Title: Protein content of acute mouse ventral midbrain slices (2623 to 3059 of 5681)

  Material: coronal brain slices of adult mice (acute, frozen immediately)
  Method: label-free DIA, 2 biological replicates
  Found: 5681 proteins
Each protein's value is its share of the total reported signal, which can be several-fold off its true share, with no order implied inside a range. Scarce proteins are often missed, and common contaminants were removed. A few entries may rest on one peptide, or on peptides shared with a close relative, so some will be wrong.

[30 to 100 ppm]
  Abcd3 – ATP-binding cassette sub-family D member 3
  Abcf2 – ATP-binding cassette sub-family F member 2
  Abhd11 – sn-1-specific diacylglycerol lipase ABHD11
  Acaca – Acetyl-CoA carboxylase 1
  Acap2 – Arf-GAP with coiled-coil, ANK repeat and PH domain-containing protein 2
  Adap2 – Arf-GAP with dual PH domain-containing protein 2
  Agap1 – Arf-GAP with GTPase, ANK repeat and PH domain-containing protein 1
  Agap2 – Arf-GAP with GTPase, ANK repeat and PH domain-containing protein 2
  Aifm3 – Apoptosis-inducing factor 3
  Aimp2 – Aminoacyl tRNA synthase complex-interacting multifunctional protein 2
  Akr1e2 – 1,5-anhydro-D-fructose reductase
  Anxa2 – Annexin A2
  Ap1s1 – AP-1 complex subunit sigma-1A
  Apex1 – DNA repair nuclease/redox regulator APEX1
  Api5 – Apoptosis inhibitor 5
  Apool – MICOS complex subunit Mic27
  Arhgap21 – Rho GTPase-activating protein 21
  Arhgef9 – Rho guanine nucleotide exchange factor 9
  Armt1 – Damage-control phosphatase ARMT1
  Arpc1b – Actin-related protein 2/3 complex subunit 1B
  Atl3 – Atlastin-3
  B2m – Beta-2-microglobulin
  Bckdhb – 2-oxoisovalerate dehydrogenase subunit beta, mitochondrial
  Bcl2l1 – Bcl-2-like protein 1
  Bcl2l2 – Bcl-2-like protein 2
  Bri3bp – BRI3-binding protein
  C8a – Complement component C8 alpha chain
  Cbx5 – Chromobox protein homolog 5
  Cck – Cholecystokinin
  Cep170 – Centrosomal protein of 170 kDa
  Chmp1a – Charged multivesicular body protein 1a
  Ckap4 – Cytoskeleton-associated protein 4
  Cldnd1 – Claudin domain-containing protein 1
  Clip1 – CAP-Gly domain-containing linker protein 1
  Cmbl – Carboxymethylenebutenolidase homolog
  Cmc1 – COX assembly mitochondrial protein homolog
  Coq7 – NADPH-dependent 3-demethoxyubiquinone 3-hydroxylase, mitochondrial
  Cpt1a – Carnitine O-palmitoyltransferase 1, liver isoform
  Cryzl1 – Quinone oxidoreductase-like protein 1
  Csdc2 – Cold shock domain-containing protein C2
  Cul4b – Cullin-4B
  Dad1 – Dolichyl-diphosphooligosaccharide--protein glycosyltransferase subunit DAD1
  Dclk2 – Serine/threonine-protein kinase DCLK2
  Dcun1d2 – DCN1-like protein 2
  Ddx19a – ATP-dependent RNA helicase DDX19A
  Dglucy – D-glutamate cyclase, mitochondrial
  Dhdh – Trans-1,2-dihydrobenzene-1,2-diol dehydrogenase
  Dnajc8 – DnaJ homolog subfamily C member 8
  Eif4g3 – Eukaryotic translation initiation factor 4 gamma 3
  Elavl4 – ELAV-like protein 4
  Elp1 – Elongator complex protein 1
  Emc2 – ER membrane protein complex subunit 2
  Endog – Endonuclease G, mitochondrial
  Ephx2 – Bifunctional epoxide hydrolase 2
  Ero1a – ERO1-like protein alpha
  Exoc1 – Exocyst complex component 1
  Exoc6b – Exocyst complex component 6B
  Fam171a2 – Protein FAM171A2
  Fam241b – Protein FAM241B
  Fdx2 – Ferredoxin-2, mitochondrial
  Fmn2 – Formin-2
  Fnta – Protein farnesyltransferase/geranylgeranyltransferase type-1 subunit alpha
  Fry – Protein furry homolog
  Fsd1l – FSD1-like protein
  Fxn – Frataxin, mitochondrial
  Galk1 – Galactokinase
  Gas7 – Growth arrest-specific protein 7
  Get4 – Golgi to ER traffic protein 4 homolog
  Gfer – FAD-linked sulfhydryl oxidase ALR
  Gfus – GDP-L-fucose synthase
  Gipc1 – PDZ domain-containing protein GIPC1
  Gmpr2 – GMP reductase 2
  Gnpda2 – Glucosamine-6-phosphate deaminase 2
  Gpt – Alanine aminotransferase 1
  Gria4 – Glutamate receptor 4
  Grin1 – Glutamate receptor ionotropic, NMDA 1
  Grm7 – Metabotropic glutamate receptor 7
  Gsdme – Gasdermin-E
  Habp4 – Intracellular hyaluronan-binding protein 4
  Hcn4 – Potassium/sodium hyperpolarization-activated cyclic nucleotide-gated channel 4
  Hddc2 – 5'-deoxynucleotidase HDDC2
  Herc4 – Probable E3 ubiquitin-protein ligase HERC4
  Hexa – Beta-hexosaminidase subunit alpha
  Hmgb3 – High mobility group protein B3
  Hsd11b1 – 11-beta-hydroxysteroid dehydrogenase 1
  Hspa14 – Heat shock 70 kDa protein 14
  Ide – Insulin-degrading enzyme
  Igbp1 – Immunoglobulin-binding protein 1
  Il1rap – Interleukin-1 receptor accessory protein
  Ilk – Scaffold protein ILK
  Inf2 – Inverted formin-2
  Ipo4 – Importin-4
  Isca1 – Iron-sulfur cluster assembly 1 homolog, mitochondrial
  Itgav – Integrin alpha-V
  Kdsr – 3-ketodihydrosphingosine reductase
  L2hgdh – L-2-hydroxyglutarate dehydrogenase, mitochondrial
  Lsm12 – Protein LSM12
  Lsm4 – U6 snRNA-associated Sm-like protein LSm4
  Magi2 – Membrane-associated guanylate kinase, WW and PDZ domain-containing protein 2
  Map2k7 – Dual specificity mitogen-activated protein kinase kinase 7
  Mblac2 – Acyl-coenzyme A thioesterase MBLAC2
  Mcrip1 – Mapk-regulated corepressor-interacting protein 1
  Micu3 – Calcium uptake protein 3, mitochondrial
  Mlf2 – Myeloid leukemia factor 2
  Mmaa – Methylmalonic aciduria type A homolog, mitochondrial
  Mon2 – Protein MON2 homolog
  Mvp – Major vault protein
  Mydgf – Myeloid-derived growth factor
  Nat8l – N-acetylaspartate synthetase
  Ncln – BOS complex subunit NCLN
  Ndufaf3 – NADH dehydrogenase [ubiquinone] 1 alpha subcomplex assembly factor 3
  Nedd4 – E3 ubiquitin-protein ligase NEDD4
  Nedd4l – E3 ubiquitin-protein ligase NEDD4-like
  Nherf2 – Na(+)/H(+) exchange regulatory cofactor NHE-RF2
  Nid2 – Nidogen-2
  Nipa1 – Magnesium transporter NIPA1
  Nipsnap3b – Protein NipSnap homolog 3B
  Nln – Neurolysin, mitochondrial
  Nlrx1 – NLR family member X1
  Nmt1 – Glycylpeptide N-tetradecanoyltransferase 1
  Nop58 – Nucleolar protein 58
  Nploc4 – Nuclear protein localization protein 4 homolog
  Nudt16 – U8 snoRNA-decapping enzyme
  Nwd2 – NACHT and WD repeat domain-containing protein 2
  Ocrl – Inositol polyphosphate 5-phosphatase OCRL
  Ostc – Oligosaccharyltransferase complex subunit OSTC
  Palmd – Palmdelphin
  Pam16 – Mitochondrial import inner membrane translocase subunit TIM16
  Pank4 – 4'-phosphopantetheine phosphatase
  Pcnp – PEST proteolytic signal-containing nuclear protein
  Pcyox1l – Prenylcysteine oxidase 1-like
  Pde4a – 3',5'-cyclic-AMP phosphodiesterase 4A
  Pdlim7 – PDZ and LIM domain protein 7
  Pdpr – Pyruvate dehydrogenase phosphatase regulatory subunit, mitochondrial
  Pdxdc1 – Pyridoxal-dependent decarboxylase domain-containing protein 1
  Pfas – Phosphoribosylformylglycinamidine synthase
  Pnpt1 – Polyribonucleotide nucleotidyltransferase 1, mitochondrial
  Pomgnt2 – Protein O-linked-mannose beta-1,4-N-acetylglucosaminyltransferase 2
  Ppfia2 – Liprin-alpha-2
  Ppp1r21 – Protein phosphatase 1 regulatory subunit 21
  Ppp3cc – Serine/threonine-protein phosphatase 2B catalytic subunit gamma isoform
  Ppp6r3 – Serine/threonine-protein phosphatase 6 regulatory subunit 3
  Prpsap1 – Phosphoribosyl pyrophosphate synthase-associated protein 1
  Psme2 – Proteasome activator complex subunit 2
  Psmf1 – Proteasome inhibitor PI31 subunit
  Ptk2 – Focal adhesion kinase 1
  Ptpn23 – Tyrosine-protein phosphatase non-receptor type 23
  Ptrhd1 – Putative peptidyl-tRNA hydrolase PTRHD1
  Rab2b – Ras-related protein Rab-2B
  Rab30 – Ras-related protein Rab-30
  Rabgap1 – Rab GTPase-activating protein 1
  Rabgef1 – Rab5 GDP/GTP exchange factor
  Rasgrf1 – Ras-specific guanine nucleotide-releasing factor 1
  Rcan1 – Calcipressin-1
  Rgs10 – Regulator of G-protein signaling 10
  Rlbp1 – Retinaldehyde-binding protein 1
  Rpl22l1 – Ribosomal protein eL22-like 1
  Rps24 – Small ribosomal subunit protein eS24
  Rps6ka2 – Ribosomal protein S6 kinase alpha-2
  Rrbp1 – Ribosome-binding protein 1
  S100a16 – Protein S100-A16
  Sae1 – SUMO-activating enzyme subunit 1
  Sarnp – SAP domain-containing ribonucleoprotein
  Scn8a – Sodium channel protein type 8 subunit alpha
  Scyl2 – SCY1-like protein 2
  Sema7a – Semaphorin-7A
  Sf1 – Splicing factor 1
  Sf3b3 – Splicing factor 3B subunit 3
  Shmt2 – Serine hydroxymethyltransferase, mitochondrial
  Slc12a6 – Solute carrier family 12 member 6
  Slc14a1 – Urea transporter 1
  Slc22a23 – Solute carrier family 22 member 23
  Slc23a2 – Solute carrier family 23 member 2
  Slc25a51 – Mitochondrial nicotinamide adenine dinucleotide transporter SLC25A51
  Slc4a10 – Sodium-driven chloride bicarbonate exchanger
  Slc7a8 – Large neutral amino acids transporter small subunit 2
  Slc9a7 – Sodium/hydrogen exchanger 7
  Snap29 – Synaptosomal-associated protein 29
  Snapin – SNARE-associated protein Snapin
  Spag9 – C-Jun-amino-terminal kinase-interacting protein 4
  Spart – Spartin
  Spcs2 – Signal peptidase complex subunit 2
  Sptb – Spectrin beta chain, erythrocytic
  Ssr4 – Translocon-associated protein subunit delta
  Strip1 – Striatin-interacting protein 1
  Strn3 – Striatin-3
  Stt3b – Dolichyl-diphosphooligosaccharide--protein glycosyltransferase subunit STT3B
  Syap1 – Synapse-associated protein 1
  Taok1 – Serine/threonine-protein kinase TAO1
  Tars2 – Threonine--tRNA ligase, mitochondrial
  Tceal3 – Transcription elongation factor A protein-like 3
  Tdrkh – Tudor and KH domain-containing protein
  Tfrc – Transferrin receptor protein 1
  Tigar – Fructose-2,6-bisphosphatase TIGAR
  Timm10b – Mitochondrial import inner membrane translocase subunit Tim10 B
  Tmed4 – Transmembrane emp24 domain-containing protein 4
  Tmem205 – Transmembrane protein 205
  Tmem263 – Transmembrane protein 263
  Tnpo2 – Transportin-2
  Trappc2 – Trafficking protein particle complex subunit 2
  Trappc6b – Trafficking protein particle complex subunit 6B
  Trim36 – E3 ubiquitin-protein ligase Trim36
  Ttll12 – Tubulin--tyrosine ligase-like protein 12
  Uba6 – Ubiquitin-like modifier-activating enzyme 6
  Ube3c – Ubiquitin-protein ligase E3C
  Ufd1 – Ubiquitin recognition factor in ER-associated degradation protein 1
  Usp8 – Ubiquitin carboxyl-terminal hydrolase 8
  Vac14 – Protein VAC14 homolog
  Vps13a – Intermembrane lipid transfer protein VPS13A
  Vps18 – Vacuolar protein sorting-associated protein 18 homolog
  Vps33b – Vacuolar protein sorting-associated protein 33B
  Vps50 – Syndetin
  Vps53 – Vacuolar protein sorting-associated protein 53 homolog
  Zfyve1 – Zinc finger FYVE domain-containing protein 1
  Znf207 – BUB3-interacting and GLEBS motif-containing protein ZNF207

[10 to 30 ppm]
  Abhd4 – (Lyso)-N-acylphosphatidylethanolamine lipase
  Ablim1 – Actin-binding LIM protein 1
  Abraxas2 – BRISC complex subunit Abraxas 2
  Agfg2 – Arf-GAP domain and FG repeat-containing protein 2
  Amer2 – APC membrane recruitment protein 2
  Ankrd63 – Ankyrin repeat domain-containing protein 63
  Arfgap2 – ADP-ribosylation factor GTPase-activating protein 2
  Arhgap32 – Rho GTPase-activating protein 32
  Arhgap35 – Rho GTPase-activating protein 35
  Arih1 – E3 ubiquitin-protein ligase ARIH1
  Arl1 – ADP-ribosylation factor-like protein 1
  Arsa – Arylsulfatase A
  Aspscr1 – Tether containing UBX domain for GLUT4
  Atg7 – Ubiquitin-like modifier-activating enzyme ATG7
  Atp13a1 – Endoplasmic reticulum transmembrane helix translocase
  Atp9a – Probable phospholipid-transporting ATPase IIA
  Babam2 – BRISC and BRCA1-A complex member 2
  Bax – Apoptosis regulator BAX
  Bbs2 – BBSome complex member BBS2
  Bcl11b – B-cell lymphoma/leukemia 11B
  Bltp3b – Bridge-like lipid transfer protein family member 3B
  Bnip3 – BCL2/adenovirus E1B 19 kDa protein-interacting protein 3
  Brcc3 – Lys-63-specific deubiquitinase BRCC36
  Cacna1e – Voltage-dependent R-type calcium channel subunit alpha-1E
  Cacnb3 – Voltage-dependent L-type calcium channel subunit beta-3
  Ccar2 – Cell cycle and apoptosis regulator protein 2
  Ccdc47 – PAT complex subunit CCDC47
  Cd151 – CD151 antigen
  Cda – Cytidine deaminase
  Cdk16 – Cyclin-dependent kinase 16
  Cds1 – Phosphatidate cytidylyltransferase 1
  Celf2 – CUGBP Elav-like family member 2
  Cers2 – Ceramide synthase 2
  Chchd7 – Coiled-coil-helix-coiled-coil-helix domain-containing protein 7
  Chgb – Secretogranin-1
  Clcn3 – H(+)/Cl(-) exchange transporter 3
  Clmn – Calmin
  Clpb – Mitochondrial disaggregase
  Cmc4 – Cx9C motif-containing protein 4
  Cmtm4 – CKLF-like MARVEL transmembrane domain-containing protein 4
  Cnnm2 – Metal transporter CNNM2
  Cope – Coatomer subunit epsilon
  Copg1 – Coatomer subunit gamma-1
  Coq6 – Ubiquinone biosynthesis monooxygenase COQ6, mitochondrial
  Coro7 – Coronin-7
  Cox17 – Cytochrome c oxidase copper chaperone
  Cox20 – Cytochrome c oxidase assembly protein COX20, mitochondrial
  Cox7a2l – Cytochrome c oxidase subunit 7A2-like, mitochondrial
  Cpox – Oxygen-dependent coproporphyrinogen-III oxidase, mitochondrial
  Csnk1g3 – Casein kinase I isoform gamma-3
  Csnk2a2 – Casein kinase II subunit alpha'
  Ctsf – Cathepsin F
  Cyld – Ubiquitin carboxyl-terminal hydrolase CYLD
  Daam2 – Disheveled-associated activator of morphogenesis 2
  Dcakd – Dephospho-CoA kinase domain-containing protein
  Ddi2 – Protein DDI1 homolog 2
  Dennd10 – DENN domain-containing protein 10
  Dis3l2 – DIS3-like exonuclease 2
  Dlgap3 – Disks large-associated protein 3
  Dlgap4 – Disks large-associated protein 4
  Dnajc19 – Mitochondrial import inner membrane translocase subunit TIM14
  Dnm2 – Dynamin-2
  Dock9 – Dedicator of cytokinesis protein 9
  Dtnb – Dystrobrevin beta
  Dtymk – Thymidylate kinase
  Dzank1 – Double zinc ribbon and ankyrin repeat-containing protein 1
  Ecpas – Proteasome adapter and scaffold protein ECM29
  Eftud2 – 116 kDa U5 small nuclear ribonucleoprotein component
  Elmo1 – Engulfment and cell motility protein 1
  Elmo2 – Engulfment and cell motility protein 2
  Elp3 – Elongator complex protein 3
  Emc7 – Endoplasmic reticulum membrane protein complex subunit 7
  Ephb1 – Ephrin type-B receptor 1
  F8a1 – 40-kDa huntingtin-associated protein
  Fam114a2 – Protein FAM114A2
  FAM120A – Constitutive coactivator of PPAR-gamma-like protein 1
  Fam120c – Constitutive coactivator of PPAR-gamma-like protein 2
  Fam210a – Protein FAM210A
  Fbxl17 – F-box/LRR-repeat protein 17
  Fhit – Bis(5'-adenosyl)-triphosphatase
  Gal – Galanin peptides
  Gba2 – Non-lysosomal glucosylceramidase
  Gca – Grancalcin
  Gga3 – ADP-ribosylation factor-binding protein GGA3
  Gmppa – Mannose-1-phosphate guanylyltransferase regulatory subunit alpha
  Golga7 – Golgin subfamily A member 7
  Hnrnpul1 – Heterogeneous nuclear ribonucleoprotein U-like protein 1
  Hsd17b7 – 3-keto-steroid reductase/17-beta-hydroxysteroid dehydrogenase 7
  Iba57 – Iron-sulfur cluster assembly factor IBA57, mitochondrial
  Igsf21 – Immunoglobulin superfamily member 21
  Katnb1 – Katanin p80 WD40 repeat-containing subunit B1
  Kcnd2 – A-type voltage-gated potassium channel KCND2
  Kifap3 – Kinesin-associated protein 3
  Lamtor2 – Ragulator complex protein LAMTOR2
  Limch1 – LIM and calponin homology domains-containing protein 1
  Lnpep – Leucyl-cystinyl aminopeptidase
  Lrrc40 – Leucine-rich repeat-containing protein 40
  Lsm7 – U6 snRNA-associated Sm-like protein LSm7
  Lysmd1 – LysM and putative peptidoglycan-binding domain-containing protein 1
  Lzic – Protein LZIC
  Magi1 – Membrane-associated guanylate kinase, WW and PDZ domain-containing protein 1
  Maip1 – m-AAA protease-interacting protein 1, mitochondrial
  Man2c1 – Alpha-mannosidase 2C1
  Map7 – Ensconsin
  Mbnl2 – Muscleblind-like protein 2
  Mcee – Methylmalonyl-CoA epimerase, mitochondrial
  Mesd – LRP chaperone MESD
  Mmgt1 – ER membrane protein complex subunit 5
  Mri1 – Methylthioribose-1-phosphate isomerase
  Mrpl24 – Large ribosomal subunit protein uL24m
  Mrpl58 – Large ribosomal subunit protein mL62
  Mrps22 – Small ribosomal subunit protein mS22
  Mrps34 – Small ribosomal subunit protein mS34
  Msrb2 – Methionine-R-sulfoxide reductase B2, mitochondrial
  Mtmr7 – Phosphatidylinositol-3-phosphate phosphatase MTMR7
  Myg1 – MYG1 exonuclease
  Nck1 – SH2/SH3 adapter protein Nck1
  Ncstn – Nicastrin
  Nenf – Neudesin
  Neo1 – Neogenin
  Nolc1 – Nucleolar and coiled-body phosphoprotein 1
  Npc1 – NPC intracellular cholesterol transporter 1
  Nqo1 – NAD(P)H dehydrogenase [quinone] 1
  Nrdc – Nardilysin
  Nup93 – Nuclear pore complex protein Nup93
  Oplah – 5-oxoprolinase
  Osbpl2 – Oxysterol-binding protein-related protein 2
  Osbpl8 – Oxysterol-binding protein-related protein 8
  Oxa1l – Mitochondrial inner membrane protein OXA1L
  Oxsm – 3-oxoacyl-[acyl-carrier-protein] synthase, mitochondrial
  Pacsin3 – Protein kinase C and casein kinase II substrate protein 3
  Pcsk2 – Neuroendocrine convertase 2
  Pde4dip – Myomegalin
  Pgs1 – CDP-diacylglycerol--glycerol-3-phosphate 3-phosphatidyltransferase, mitochondrial
  Pi4k2a – Phosphatidylinositol 4-kinase type 2-alpha
  Pin4 – Peptidyl-prolyl cis-trans isomerase NIMA-interacting 4
  Pip4p1 – Type 1 phosphatidylinositol 4,5-bisphosphate 4-phosphatase
  Pitrm1 – Presequence protease, mitochondrial
  Plbd2 – Putative phospholipase B-like 2
  Plcd1 – 1-phosphatidylinositol 4,5-bisphosphate phosphodiesterase delta-1
  Plxnb2 – Plexin-B2
  Plxnc1 – Plexin-C1
  Pnoc – Prepronociceptin
  Pnpla8 – Calcium-independent phospholipase A2-gamma
  Ppih – Peptidyl-prolyl cis-trans isomerase H
  Ppp6r2 – Serine/threonine-protein phosphatase 6 regulatory subunit 2
  Prkcd – Protein kinase C delta type
  Prodh – Proline dehydrogenase 1, mitochondrial
  Prrc2c – Protein PRRC2C
  Prrt1 – Proline-rich transmembrane protein 1
  Prune2 – Protein prune homolog 2
  Ptn – Pleiotrophin
  Ptpre – Receptor-type tyrosine-protein phosphatase epsilon
  Ralgapb – Ral GTPase-activating protein subunit beta
  Raly – RNA-binding protein Raly
  Rbm3 – RNA-binding protein 3
  Rbm39 – RNA-binding protein 39
  Rbm8a – RNA-binding protein 8A
  Rbmx – RNA-binding motif protein, X chromosome
  Rcc1 – Regulator of chromosome condensation
  Rcc2 – Protein RCC2
  Rcn1 – Reticulocalbin-1
  Reps1 – RalBP1-associated Eps domain-containing protein 1
  Rftn2 – Raftlin-2
  Rhot2 – Mitochondrial Rho GTPase 2
  RO60 – RNA-binding protein Ro60
  Sco1 – Protein SCO1 homolog, mitochondrial
  Sdc3 – Syndecan-3
  Sec61g – Protein transport protein Sec61 subunit gamma
  Selenoo – Protein adenylyltransferase SelO, mitochondrial
  Sf3a1 – Splicing factor 3A subunit 1
  Slc18a2 – Synaptic vesicular amine transporter
  Slc29a1 – Equilibrative nucleoside transporter 1
  Slc30a3 – Probable proton-coupled zinc antiporter SLC30A3
  Smim1 – Small integral membrane protein 1
  Snrnp200 – U5 small nuclear ribonucleoprotein 200 kDa helicase
  Snrpa1 – U2 small nuclear ribonucleoprotein A'
  Snrpb/Snrpn – Small nuclear ribonucleoprotein-associated protein B
  Snrpc – U1 small nuclear ribonucleoprotein C
  Snrpf – Small nuclear ribonucleoprotein F
  Spock2 – Testican-2
  Spryd7 – SPRY domain-containing protein 7
  Sqor – Sulfide:quinone oxidoreductase, mitochondrial
  Srgap1 – SLIT-ROBO Rho GTPase-activating protein 1
  Srrt – Serrate RNA effector molecule homolog
  Stx16 – Syntaxin-16
  Stx4 – Syntaxin-4
  Taok3 – Serine/threonine-protein kinase TAO3
  Tars3 – Threonine--tRNA ligase 2, cytoplasmic
  Tcp11l1 – T-complex protein 11-like protein 1
  Thsd7a – Thrombospondin type-1 domain-containing protein 7A
  Tmco1 – Calcium load-activated calcium channel
  Tmem121b – Transmembrane protein 121B
  Tmem50b – Transmembrane protein 50B
  Tns3 – Tensin-3
  Tomm40l – Mitochondrial import receptor subunit TOM40B
  Tpbg – Trophoblast glycoprotein
  Trappc12 – Trafficking protein particle complex subunit 12
  Trim32 – E3 ubiquitin-protein ligase TRIM32
  Trio – Triple functional domain protein
  Tsc2 – Tuberin
  Ttc9 – Tetratricopeptide repeat protein 9A
  Ttyh3 – Protein tweety homolog 3
  Ube2j1 – Ubiquitin-conjugating enzyme E2 J1
  Ube4a – Ubiquitin conjugation factor E4 A
  Urm1 – Ubiquitin-related modifier 1
  Usp10 – Ubiquitin carboxyl-terminal hydrolase 10
  Vars2 – Valine--tRNA ligase, mitochondrial
  Vipas39 – Spermatogenesis-defective protein 39 homolog
  Vps25 – Vacuolar protein-sorting-associated protein 25
  Vps33a – Vacuolar protein sorting-associated protein 33A
  Vps39 – Vam6/Vps39-like protein
  Vps52 – Vacuolar protein sorting-associated protein 52 homolog
  Wasf2 – Actin-binding protein WASF2
  Wdfy3 – WD repeat and FYVE domain-containing protein 3
  Wnk2 – Serine/threonine-protein kinase WNK2
  Wwox – WW domain-containing oxidoreductase
  Wwp1 – NEDD4-like E3 ubiquitin-protein ligase WWP1
  Ybx1 – Y-box-binding protein 1
  Zmpste24 – CAAX prenyl protease 1 homolog
  Znrd2 – Protein ZNRD2
  Zwint – Outer kinetochore KNL1 complex subunit ZWINT